== Saccharomyces cerevisiae DPH1 2-(3-amino-3-carboxypropyl)histidine synthase subunit 1 [P40487] ==

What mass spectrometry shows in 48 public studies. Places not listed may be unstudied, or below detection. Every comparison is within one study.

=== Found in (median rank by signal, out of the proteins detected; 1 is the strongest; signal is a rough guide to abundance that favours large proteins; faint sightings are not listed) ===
- cultured cells; no. 1800 of 3700 (45 studies, middle half 1400 to 2200)

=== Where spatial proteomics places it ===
- cytosol; yeast cells

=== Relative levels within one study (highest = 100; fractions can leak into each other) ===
- fractions of cultured cells: cytosol 100, 78,000 g pellet 81, 24,000 g pellet 52, 3,000 g pellet 42, down to 6,000 g pellet 33

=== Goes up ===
- glucose-limited chemostat cultures of Saccharomyces cerevisiae CEN.PK113-7D | two-compartment scale-down system with glucose gradients vs single well-mixed chemostat | 1.7-fold (n=18)
- Saccharomyces cerevisiae cells | 2 h recovery vs YPE growth, wild type | 1.7-fold (n=3)

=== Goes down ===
- wild-type Saccharomyces cerevisiae cells grown in SCD medium | tunicamycin (4 h) vs untreated | 2-fold (n=4)
- wild-type Saccharomyces cerevisiae cells grown in SCD medium | tunicamycin (4 h) vs untreated, in rpn4 deletion cells | 1.8-fold (n=4)
- soluble fraction of Saccharomyces cerevisiae cultures | 46 °C for 30 min vs 25 °C | 4.5-fold (n=3)
- Saccharomyces cerevisiae cells | PAN3 deletion vs wild type | 1.6-fold (n=4)
- whole-cell homogenate of Saccharomyces cerevisiae (strain SSY122) cells grown in SCD medium | 2 ug/ml tunicamycin (3 h) vs untreated | 1.6-fold (n=3)

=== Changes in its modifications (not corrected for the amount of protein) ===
- S44 phosphorylation (P40487): Saccharomyces cerevisiae cells grown in synthetic dextrose complete medium | rapamycin for 1 h vs untreated, in npr1 deletion cells | 1.6-fold lower (n=3)
- S44 phosphorylation (P40487): Saccharomyces cerevisiae wild-type cells grown in synthetic dextrose complete medium | nitrogen starvation vs exponential growth, wild type | 2.4-fold lower (n=6)